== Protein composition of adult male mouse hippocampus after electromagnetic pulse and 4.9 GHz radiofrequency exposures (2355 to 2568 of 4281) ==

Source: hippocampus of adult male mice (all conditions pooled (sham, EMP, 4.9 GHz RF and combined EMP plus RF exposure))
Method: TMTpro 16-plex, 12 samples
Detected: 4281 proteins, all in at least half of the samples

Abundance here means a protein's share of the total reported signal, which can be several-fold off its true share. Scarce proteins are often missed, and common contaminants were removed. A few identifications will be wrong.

Spata2 Spermatogenesis-associated protein 2  59 ppm
Apex1 DNA repair nuclease/redox regulator APEX1  59 ppm
Pdcd6 Programmed cell death protein 6  59 ppm
Parp1 Poly [ADP-ribose] polymerase 1  59 ppm
Hspbp1 Hsp70-binding protein 1  59 ppm
Uqcc1 Ubiquinol-cytochrome c reductase complex assembly factor 1  59 ppm
Ephx1 Epoxide hydrolase 1  59 ppm
Phaf1 Phagosome assembly factor 1  59 ppm
Fbl rRNA 2'-O-methyltransferase fibrillarin  59 ppm
Ccsap Centriole, cilia and spindle-associated protein  59 ppm
Zzef1 Zinc finger ZZ-type and EF-hand domain-containing protein 1  59 ppm
Tsfm Elongation factor Ts, mitochondrial  59 ppm
Sar1b Small COPII coat GTPase SAR1B  59 ppm
Pcsk2 Neuroendocrine convertase 2  59 ppm
Galk1 Galactokinase  58 ppm
Opalin Opalin  58 ppm
Aplp2 Amyloid beta precursor like protein 2  58 ppm
Luc7l3 Luc7-like protein 3  58 ppm
Gpt Alanine aminotransferase 1  58 ppm
Mbnl2 Muscleblind-like protein 2  58 ppm
Srsf3 Serine/arginine-rich splicing factor 3  58 ppm
Prkcd Protein kinase C delta type  58 ppm
Bckdha 2-oxoisovalerate dehydrogenase subunit alpha, mitochondrial  58 ppm
Lrrc59 Leucine-rich repeat-containing protein 59  58 ppm
Sorl1 Sortilin-related receptor  58 ppm
Rbbp9 Serine hydrolase RBBP9  58 ppm
Snw1 SNW domain-containing protein 1  58 ppm
Sez6l Seizure 6-like protein  58 ppm
Rps28 Small ribosomal subunit protein eS28  58 ppm
Cdc42bpa Serine/threonine-protein kinase MRCK alpha  58 ppm
Erh Enhancer of rudimentary homolog  57 ppm
Prpf31 U4/U6 small nuclear ribonucleoprotein Prp31  57 ppm
Abl2 Tyrosine-protein kinase ABL2  57 ppm
Stx6 Syntaxin-6  57 ppm
Pde6d Retinal rod rhodopsin-sensitive cGMP 3',5'-cyclic phosphodiesterase subunit delta  57 ppm
Fam120c Constitutive coactivator of PPAR-gamma-like protein 2  57 ppm
Rpl9 Large ribosomal subunit protein uL6  57 ppm
Tnik Traf2 and NCK-interacting protein kinase  57 ppm
Apba1 Amyloid-beta A4 precursor protein-binding family A member 1  57 ppm
Lrrtm4 Leucine-rich repeat transmembrane neuronal protein 4  57 ppm
Inf2 Inverted formin-2  57 ppm
Man2c1 Alpha-mannosidase 2C1  57 ppm
Trappc5 Trafficking protein particle complex subunit 5  57 ppm
Papss1 Bifunctional 3'-phosphoadenosine 5'-phosphosulfate synthase 1  57 ppm
Palmd Palmdelphin  57 ppm
Tbk1 Serine/threonine-protein kinase TBK1  57 ppm
Rps23 Small ribosomal subunit protein uS12  57 ppm
Sms Spermine synthase  57 ppm
Prrc2a Protein PRRC2A  57 ppm
Stk38l Serine/threonine-protein kinase 38-like  57 ppm
Itsn2 Intersectin-2  57 ppm
Hmgcs1 Hydroxymethylglutaryl-CoA synthase, cytoplasmic  57 ppm
Nrxn2 Neurexin-2  56 ppm
Adcy2 Adenylate cyclase type 2  56 ppm
Acsl4 Long-chain-fatty-acid--CoA ligase 4  56 ppm
Sco1 Protein SCO1 homolog, mitochondrial  56 ppm
Mark4 MAP/microtubule affinity-regulating kinase 4  56 ppm
Pgm3 Phosphoacetylglucosamine mutase  56 ppm
Gabra2 Gamma-aminobutyric acid receptor subunit alpha-2  56 ppm
Q8C3W1 Uncharacterized protein C1orf198 homolog  56 ppm
Pik3c3 Phosphatidylinositol 3-kinase catalytic subunit type 3  56 ppm
Apbb1 Amyloid beta precursor protein binding family B member 1  56 ppm
Rpl14 Large ribosomal subunit protein eL14  56 ppm
Hspg2 Basement membrane-specific heparan sulfate proteoglycan core protein  56 ppm
Grip1 Glutamate receptor-interacting protein 1  56 ppm
Rps20 Small ribosomal subunit protein uS10  56 ppm
Dnajb4 DnaJ homolog subfamily B member 4  56 ppm
Gng12 Guanine nucleotide-binding protein G(I)/G(S)/G(O) subunit gamma-12  56 ppm
Cpne1 Copine-1  56 ppm
Gfod1 Glucose-fructose oxidoreductase domain-containing protein 1  56 ppm
Mlycd Malonyl-CoA decarboxylase, mitochondrial  56 ppm
Gatad2b Transcriptional repressor p66-beta  55 ppm
Fkbp15 FK506-binding protein 15  55 ppm
Pick1 PRKCA-binding protein  55 ppm
Tex2 Testis-expressed protein 2  55 ppm
Capza1 F-actin-capping protein subunit alpha-1  55 ppm
Syn3 Synapsin-3  55 ppm
Setd3 Actin-histidine N-methyltransferase  55 ppm
Adprs ADP-ribosylhydrolase ARH3  55 ppm
Gmppb Mannose-1-phosphate guanylyltransferase catalytic subunit beta  55 ppm
Rab24 Ras-related protein Rab-24  55 ppm
Trnt1 CCA tRNA nucleotidyltransferase 1, mitochondrial  55 ppm
Esyt2 Extended synaptotagmin-2  55 ppm
Fxr2 RNA-binding protein FXR2  55 ppm
Extl2 Exostosin-like 2  55 ppm
Ptpn9 Tyrosine-protein phosphatase non-receptor type 9  55 ppm
Dnpep Aspartyl aminopeptidase  55 ppm
Srrm2 Serine/arginine repetitive matrix protein 2  55 ppm
Vps35l VPS35 endosomal protein-sorting factor-like  55 ppm
Pde12 2',5'-phosphodiesterase 12  54 ppm
L2hgdh L-2-hydroxyglutarate dehydrogenase, mitochondrial  54 ppm
Ufc1 Ubiquitin-fold modifier-conjugating enzyme 1  54 ppm
Washc4 WASH complex subunit 4  54 ppm
Usp24 Ubiquitin carboxyl-terminal hydrolase 24  54 ppm
Scfd1 Sec1 family domain-containing protein 1  54 ppm
Rps6ka2 Ribosomal protein S6 kinase alpha-2  54 ppm
Atg4b Cysteine protease ATG4B  54 ppm
Cpsf7 Cleavage and polyadenylation specificity factor subunit 7  54 ppm
Dazap1 DAZ-associated protein 1  54 ppm
Copz1 Coatomer subunit zeta-1  54 ppm
Cacna1b Voltage-dependent N-type calcium channel subunit alpha-1B  54 ppm
Stim2 Stromal interaction molecule 2  54 ppm
Dip2a Disco-interacting protein 2 homolog A  54 ppm
Lsm14a Protein LSM14 homolog A  54 ppm
Nid1 Nidogen-1  54 ppm
Nomo1 BOS complex subunit NOMO1  54 ppm
Ehd4 EH domain-containing protein 4  54 ppm
Itm2b Integral membrane protein 2B  54 ppm
Lrrfip2 Leucine-rich repeat flightless-interacting protein 2  53 ppm
Tnpo2 Transportin-2  53 ppm
Eef1e1 Eukaryotic translation elongation factor 1 epsilon-1  53 ppm
Raly RNA-binding protein Raly  53 ppm
Ylpm1 YLP motif-containing protein 1  53 ppm
Srsf5 Serine/arginine-rich splicing factor 5  53 ppm
Tmem109 Voltage-gated monoatomic cation channel TMEM109  53 ppm
Mast1 Microtubule-associated serine/threonine-protein kinase 1  53 ppm
Cbr3 Carbonyl reductase [NADPH] 3  53 ppm
Gde1 Glycerophosphodiester phosphodiesterase 1  53 ppm
Cmbl Carboxymethylenebutenolidase homolog  53 ppm
Iqsec3 IQ motif and SEC7 domain-containing protein 3  53 ppm
Sphkap A-kinase anchor protein SPHKAP  53 ppm
Rasgrp1 RAS guanyl-releasing protein 1  53 ppm
Cad Multifunctional protein CAD  53 ppm
Prrc2c Protein PRRC2C  53 ppm
Ist1 IST1 homolog  53 ppm
Pam16 Mitochondrial import inner membrane translocase subunit TIM16  53 ppm
Nmt2 Glycylpeptide N-tetradecanoyltransferase 2  53 ppm
Smchd1 Structural maintenance of chromosomes flexible hinge domain-containing protein 1  53 ppm
Dhdh Trans-1,2-dihydrobenzene-1,2-diol dehydrogenase  53 ppm
Plcd1 1-phosphatidylinositol 4,5-bisphosphate phosphodiesterase delta-1  53 ppm
Vps36 Vacuolar protein-sorting-associated protein 36  53 ppm
Ppp6r1 Serine/threonine-protein phosphatase 6 regulatory subunit 1  53 ppm
Cherp Calcium homeostasis endoplasmic reticulum protein  53 ppm
Stk25 Serine/threonine-protein kinase 25  52 ppm
Tbc1d9b TBC1 domain family member 9B  52 ppm
Pgam2 Phosphoglycerate mutase 2  52 ppm
Gss Glutathione synthetase  52 ppm
Nherf2 Na(+)/H(+) exchange regulatory cofactor NHE-RF2  52 ppm
Hccs Holocytochrome c-type synthase  52 ppm
Marcksl1 MARCKS-related protein  52 ppm
Tcp11l1 T-complex protein 11-like protein 1  52 ppm
Nup155 Nuclear pore complex protein Nup155  52 ppm
Aqp4 Aquaporin-4  52 ppm
Atg7 Ubiquitin-like modifier-activating enzyme ATG7  52 ppm
Srsf4 Serine/arginine-rich splicing factor 4  52 ppm
Dmwd Dystrophia myotonica WD repeat-containing protein  52 ppm
Adrm1 Proteasomal ubiquitin receptor ADRM1  52 ppm
Nlrx1 NLR family member X1  52 ppm
Mlec Malectin  52 ppm
Mrs2 Magnesium transporter MRS2 homolog, mitochondrial  52 ppm
Cd38 ADP-ribosyl cyclase/cyclic ADP-ribose hydrolase 1  52 ppm
Cntnap4 Contactin-associated protein-like 4  52 ppm
Hars2 Histidine--tRNA ligase, mitochondrial  52 ppm
Rcc2 Protein RCC2  52 ppm
Atat1 Alpha-tubulin N-acetyltransferase 1  52 ppm
Kifbp KIF-binding protein  52 ppm
Fah Fumarylacetoacetase  51 ppm
Camk1 Calcium/calmodulin-dependent protein kinase type 1  51 ppm
Ranbp10 Ran-binding protein 10  51 ppm
Acap2 Arf-GAP with coiled-coil, ANK repeat and PH domain-containing protein 2  51 ppm
Prkab2 5'-AMP-activated protein kinase subunit beta-2  51 ppm
Strip2 Striatin-interacting proteins 2  51 ppm
Cox7a2l Cytochrome c oxidase subunit 7A2-like, mitochondrial  51 ppm
Ralgapa1 Ral GTPase-activating protein subunit alpha-1  51 ppm
Wbp11 WW domain-binding protein 11  51 ppm
Supt16h FACT complex subunit SPT16  51 ppm
Aimp2 Aminoacyl tRNA synthase complex-interacting multifunctional protein 2  51 ppm
Acss1 Acetyl-coenzyme A synthetase 2-like, mitochondrial  51 ppm
Rpl36a Large ribosomal subunit protein eL42  51 ppm
Ppp1ca Serine/threonine-protein phosphatase PP1-alpha catalytic subunit  51 ppm
Apool MICOS complex subunit Mic27  51 ppm
Slc17a6 Vesicular glutamate transporter 2  51 ppm
Zc3h15 Zinc finger CCCH domain-containing protein 15  51 ppm
Nrgn Neurogranin  51 ppm
Armc1 Armadillo repeat-containing protein 1  51 ppm
Chmp1a Charged multivesicular body protein 1a  51 ppm
Mcur1 Mitochondrial calcium uniporter regulator 1  51 ppm
Spg7 Mitochondrial inner membrane m-AAA protease component paraplegin  50 ppm
Fam171b Protein FAM171B  50 ppm
Crtac1 Cartilage acidic protein 1  50 ppm
Enpp2 Autotaxin  50 ppm
Rbm10 RNA-binding protein 10  50 ppm
Ddah2 Putative hydrolase DDAH2  50 ppm
Hsdl2 Hydroxysteroid dehydrogenase-like protein 2  50 ppm
U2surp U2 snRNP-associated SURP motif-containing protein  50 ppm
Sacs Sacsin  50 ppm
Sh2b1 SH2B adapter protein 1  50 ppm
Pnck Calcium/calmodulin-dependent protein kinase type 1B  50 ppm
Mrps26 Small ribosomal subunit protein mS26  50 ppm
Sestd1 SEC14 domain and spectrin repeat-containing protein 1  50 ppm
Pgm2 Phosphopentomutase  50 ppm
Gcc2 GRIP and coiled-coil domain-containing protein 2  50 ppm
Cars2 Probable cysteine--tRNA ligase, mitochondrial  50 ppm
Mtnd4 NADH-ubiquinone oxidoreductase chain 4  50 ppm
Pdxdc1 Pyridoxal-dependent decarboxylase domain-containing protein 1  50 ppm
Scrg1 Scrapie-responsive protein 1  50 ppm
Chid1 Chitinase domain-containing protein 1  50 ppm
Ppp1r11 E3 ubiquitin-protein ligase PPP1R11  50 ppm
Vps8 Vacuolar protein sorting-associated protein 8 homolog  50 ppm
Mrpl13 Large ribosomal subunit protein uL13m  50 ppm
Thnsl1 Threonine synthase-like 1  50 ppm
Rab4a Ras-related protein Rab-4A  50 ppm
Polr2b DNA-directed RNA polymerase II subunit RPB2  49 ppm
Emc2 ER membrane protein complex subunit 2  49 ppm
Gjc3 Gap junction gamma-3 protein  49 ppm
Ubqln4 Ubiquilin-4  49 ppm
Golga2 Golgin subfamily A member 2  49 ppm
Eif3e Eukaryotic translation initiation factor 3 subunit E  49 ppm
Fam81a Protein FAM81A  49 ppm
Adss1 Adenylosuccinate synthetase isozyme 1  49 ppm
Acbd6 Acyl-CoA-binding domain-containing protein 6  49 ppm
Trappc6b Trafficking protein particle complex subunit 6B  49 ppm
Cdv3 Protein CDV3  49 ppm
Hspb1 Heat shock protein beta-1  49 ppm